## Prkaa2 (5'-AMP-activated protein kinase catalytic subunit alpha-2) in Mus musculus [Q8BRK8]

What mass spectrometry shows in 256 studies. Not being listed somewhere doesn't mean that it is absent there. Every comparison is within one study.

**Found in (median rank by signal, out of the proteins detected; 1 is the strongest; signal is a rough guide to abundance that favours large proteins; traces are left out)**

triceps brachii muscle | #560 of 2000 (1 study)
gastrocnemius muscle | #720 of 3100 (6 studies, 420 to 1100)
quadriceps muscle | #760 of 3100 (3 studies, 580 to 1100)
rectus femoris muscle | #720 of 2700 (1 study)
muscle | #840 of 3500 (3 studies, 320 to 920)
right ventricle | #1100 of 4900 (3 studies, 940 to 1400)
skeletal muscle | #940 of 3300 (15 studies, middle half 690 to 1400)
tibialis anterior muscle | #740 of 2000 (3 studies, 630 to 1000)
left atrium | #1200 of 5300 (2 studies, 910 to 1500)
right atrium | #1300 of 5500 (2 studies, 1000 to 1500)
left ventricle | #1300 of 4800 (5 studies, 670 to 1700)
soleus muscle | #1400 of 4600 (4 studies, 1300 to 2200)
cardiomyocytes | #1600 of 5800 (2 studies, 1200 to 2000)
heart left ventricle | #1400 of 4200 (5 studies, 990 to 1800)
cardiac outflow tract | #1700 of 6200 (1 study)
heart | #1400 of 3900 (29 studies, middle half 1100 to 1800)
nucleus pulposus | #1500 of 4300 (1 study)
large intestine | #2000 of 7300 (1 study)
podocytes | #2100 of 7400 (1 study)
intestinal crypts | #1600 of 4100 (1 study)
proximal colon | #2100 of 5900 (1 study)
colon epithelial cells | #2200 of 6800 (3 studies, 1500 to 3300)
lens fiber cells | #1300 of 2300 (1 study)
nucleus accumbens | #2000 of 5400 (1 study)
distal colon | #2100 of 6000 (1 study)
liver | #2000 of 5200 (66 studies, middle half 1800 to 2500)
heart infarct border zone | #1600 of 2900 (1 study)
kidney tubules | #2300 of 6100 (2 studies, 2000 to 2600)
diaphragm | #2400 of 6100 (1 study)
submandibular gland | #1900 of 3900 (1 study)
hepatocytes | #2800 of 7700 (2 studies, 2300 to 3200)
sublingual gland | #2100 of 3900 (1 study)
primary neurons | #3200 of 9200 (1 study)
cortical neurons | #2600 of 6000 (5 studies, 1700 to 3400)
colon | #2500 of 5500 (6 studies, 1300 to 4700)
hippocampal neurons | #2900 of 7300 (2 studies, 2900 to 3000)
prefrontal cortex | #2600 of 5600 (4 studies, 2200 to 3100)
brown adipose tissue | #2700 of 6000 (5 studies, 2400 to 4100)
glomeruli | #3400 of 9700 (1 study)
corpus callosum | #2500 of 5100 (2 studies, 1900 to 3100)
cecum | #2300 of 4200 (1 study)
kidney | #2700 of 5800 (20 studies, middle half 2100 to 3000)
primary hepatocytes | #2500 of 4900 (2 studies, 2200 to 2900)
muscle-tendon junction | #2100 of 3400 (1 study)
colon epithelium (Mus musculus with Citrobacter rodentium) | #2900 of 6300 (1 study)
stomach | #3200 of 7700 (3 studies, 2400 to 4900)
hippocampus | #2800 of 5500 (17 studies, middle half 2600 to 3200)
ileum | #2900 of 6100 (1 study)
striatum | #3000 of 6100 (6 studies, 1900 to 3700)
intestinal epithelial cells | #3400 of 7300 (1 study)
glomerulus | #3200 of 6300 (3 studies, 2700 to 4300)
cerebral cortex | #3400 of 6800 (7 studies, 2500 to 3900)
IMG microglial cells | #3800 of 8300 (1 study)
brain | #3200 of 6000 (25 studies, middle half 2700 to 3600)
adipose tissue | #3400 of 6500 (1 study)
pancreas | #3700 of 7400 (2 studies, 3400 to 4000)
retina | #3300 of 5900 (2 studies, 3000 to 3500)
thalamus | #4100 of 8800 (1 study)
spleen | #3400 of 6000 (2 studies, 2000 to 4700)
cultured hippocampal neurons | #2900 of 4400 (1 study)
thoracic aorta | #3900 of 7900 (1 study)
gastric epithelial cells | #2900 of 4400 (1 study)
lung | #3800 of 6800 (6 studies, 1900 to 4400)
midbrain | #3300 of 5100 (1 study)
jejunum | #4100 of 7600 (2 studies, 3500 to 4700)
intestine | #4400 of 7800 (2 studies, 3600 to 5100)
small intestine | #3900 of 6000 (2 studies, 3200 to 4600)
subcutaneous adipose tissue | #4700 of 8700 (1 study)
bone marrow | #4000 of 6200 (1 study)
visceral adipose tissue | #5000 of 8700 (1 study)
B16-F10 cells | #4900 of 7400 (1 study)
brain endothelial cells | #4900 of 7200 (1 study)
BV-2 cells | #5300 of 8100 (1 study)
MIN6 cells | #5400 of 8300 (1 study)
dorsal root ganglion | #5700 of 8800 (2 studies, 5300 to 6000)
embryonic fibroblasts | #5800 of 8800 (1 study)
kidney glomerulus | #5900 of 8800 (1 study)

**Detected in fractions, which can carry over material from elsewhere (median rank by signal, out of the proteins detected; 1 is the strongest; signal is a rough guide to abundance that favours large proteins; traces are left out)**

gastrocnemius muscle, soluble fraction | #550 of 4300 (1 study)
heart, membranes | #770 of 4900 (1 study)
skeletal muscle, insoluble fraction | #510 of 1800 (1 study)
heart left ventricle, soluble fraction | #800 of 3800 (1 study)
cerebral cortex, synaptoneurosomes | #2000 of 8600 (1 study)
cerebral cortex, synaptosomes | #2300 of 8100 (1 study)

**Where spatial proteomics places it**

cytoplasm | liver

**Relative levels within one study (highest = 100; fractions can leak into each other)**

liver 100, kidney 87, brain 57
skeletal muscle 100, heart 54, large intestine 49, brain 42, down to bone marrow 17
hippocampus 100, frontal cortex 92, striatum 61, septum 52, down to cerebellum 22

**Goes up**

LPS (24 h) vs untreated, in wild type cells, in immortalized adult-derived mouse microglial (IMG) cells: 1.6-fold (n=3)
interleukin-4 (24 h) vs untreated, in Kdm5b knockout cells, in immortalized adult-derived mouse microglial (IMG) cells: 1.6-fold (n=3)
LPS (24 h) vs untreated, in Kdm5b knockout cells, in immortalized adult-derived mouse microglial (IMG) cells: 1.5-fold (n=3)
differentiated enterocyte-like state (Wnt inhibition with IWP-2) vs crypt-like state (Wnt stimulation with CHIR99021), in mini-gut organoids grown from mouse Lgr5+ intestinal stem cells in Matrigel: 2.2-fold (n=3)
differentiated (Wnt inhibition, IWP-2) vs crypt-like (Wnt stimulation, CHIR99021), in mini-gut organoids grown in Matrigel from mouse Lgr5+ intestinal stem cells: 2.3-fold (n=3)
Foxn1 overexpression vs GFP control, both in normoxia, in cultured mouse keratinocytes co-cultured with dermal fibroblasts: 1.6-fold
4 weeks vs 1 week of age, in kidney of C57BL/6J mice: 1.6-fold (n=10)
4 weeks vs 1 week of age, in liver of C57BL/6J mice: 3.5-fold (n=10)
hepatocyte-specific Atg7 knockout vs control, in cytoplasmic fraction of livers from 3-month-old C57BL/6 mice: 1.6-fold
Tmed6 knockdown vs control, in mouse MIN6 pancreatic beta-cells: 1.6-fold (n=4)
cold (5 °C) vs thermoneutral (30 °C), 3 weeks, in subcutaneous white adipose tissue of male C57BL/6J mice: 2.3-fold (n=5)

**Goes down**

4 weeks vs 1 week of age, in brain of C57BL/6J mice: 1.5-fold (n=9)
DSS colitis day 10 vs healthy, in decellularized extracellular matrix of colon from mice: 3.9-fold (n=5)
wild-type C. rodentium-attached cells (6 dpi) vs uninfected, in EpCAM+ colonic epithelial cells sorted from distal colon of C57BL/6 mice: 1.6-fold (n=3)
CRM12 C. rodentium-attached cells (6 dpi) vs uninfected, in EpCAM+ colonic epithelial cells sorted from distal colon of C57BL/6 mice: 1.6-fold (n=3)
epiblast-like stem cells (72 h) vs 2iL ground state, in mouse E14Tg2a embryonic stem cells: 1.7-fold (n=3)
2iL to serum/LIF for 3 days vs 2iL, in mouse E14Tg2a embryonic stem cells: quantified only in 2iL ground state (n=3)
COX10 knockout vs wild type, in gastrocnemius muscle of adult male mice: 2.6-fold (n=3)
48 h vs 0 h, in mouse embryonic stem cell-derived gastruloids: quantified only in 0 h (n=3)
72 h vs 0 h, in mouse embryonic stem cell-derived gastruloids: quantified only in 0 h (n=3)
96 h vs 0 h, in mouse embryonic stem cell-derived gastruloids: quantified only in 0 h (n=3)
120 h vs 0 h, in mouse embryonic stem cell-derived gastruloids: quantified only in 0 h (n=3)
Rbm20-R636Q homozygous (DCM) vs wild type, both given PBS, in hearts of mice: 1.3-fold (n=4)
Rbm20 P635L knock-in vs wild type, in NP-40 soluble fraction of left ventricles of 14-17 week old mice: 1.5-fold (n=6)
Rbm20 R636Q knock-in vs wild type, in NP-40 soluble fraction of left ventricles of 14-17 week old mice: 1.5-fold (n=6)
type 2 diabetes (DMSO vehicle) vs healthy control, in hippocampus of adult mice: 2-fold (n=4)
liver-specific Lonp1 knockout vs wild type, in liver of mice: 1.6-fold (n=3)
Pkp2 conditional knockout vs control, in right ventricle of mice: 1.3-fold (n=5)

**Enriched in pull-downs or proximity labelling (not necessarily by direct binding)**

AMPK-alpha pull-down vs normal IgG pull-down, after sham injury, in immunoprecipitates from lysed sciatic dorsal root ganglia of adult mice: 12-fold (n=2)
AMPK-alpha pull-down vs normal IgG pull-down, after sciatic nerve axotomy, in immunoprecipitates from lysed sciatic dorsal root ganglia of adult mice: 14-fold (n=2)
HA ribosome pull-down vs control without HA, sham surgery, in TRAP eluates from hearts of RiboTag mice: 2.5-fold (n=4)
HA ribosome pull-down vs control without HA, after transverse aortic constriction, in TRAP eluates from hearts of RiboTag mice: 2.1-fold (n=4)

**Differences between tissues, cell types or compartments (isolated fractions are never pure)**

cerebellum vs frontal cortex, in Mus musculus: 4-fold lower (n=8)
kidney vs brain, in Mus musculus: 1.5-fold higher (n=2)
kidney vs liver, ZT4, in Mus musculus nuclear extract: 1.6-fold lower (n=3)
kidney vs liver, ZT7, in Mus musculus nuclear extract: 1.6-fold lower (n=3)
liver vs brain, in Mus musculus: 1.7-fold higher (n=2)
lung vs liver, ZT7, in Mus musculus nuclear extract: 6-fold lower (n=3)
lung vs liver, ZT10, in Mus musculus nuclear extract: 5-fold lower (n=3)

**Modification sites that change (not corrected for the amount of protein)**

S377 phosphorylation (Q8BRK8): pilocarpine-induced status epilepticus vs mock treatment, both 4 h after, diazepam given to both, in hippocampus of adult male C57BL/6N mice: 1.4-fold higher (n=4)